XPNPEP2 X-prolyl aminopeptidase 2 in Bos taurus

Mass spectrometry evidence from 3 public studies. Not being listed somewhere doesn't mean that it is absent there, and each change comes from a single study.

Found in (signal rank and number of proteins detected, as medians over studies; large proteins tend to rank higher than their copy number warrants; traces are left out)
  kidney; rank 460 of 5200 (1 study)
  blastocyst; rank 300 of 2000 (1 study)

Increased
  blastocyst vs 8-12 cell stage — pools of 4 in vivo-developed embryos from Holstein donor cows — quantified only in blastocyst (n=4)